Title: rfc5, Rfc5-prov protein in Xenopus laevis

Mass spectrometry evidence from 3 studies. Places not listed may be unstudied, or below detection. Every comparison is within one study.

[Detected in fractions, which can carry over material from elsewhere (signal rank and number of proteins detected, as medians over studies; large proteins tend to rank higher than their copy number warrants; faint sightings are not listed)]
- egg extract, chromatin	#47 of 1200 (1 study)

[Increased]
- UV-C irradiated DNA vs untreated DNA — sperm chromatin re-isolated from Xenopus laevis egg extract — 3.9-fold (n=4)
- UV-C (2000 J/m2) treated vs untreated sperm chromatin, both in mock-depleted extract — chromatin-bound proteins from sperm chromatin incubated in Xenopus laevis egg extract — 2.9-fold (n=4)

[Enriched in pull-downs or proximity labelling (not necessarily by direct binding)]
- DNA beads vs control — DNA-bead pull-downs from Xenopus laevis egg extract — 13-fold (n=4)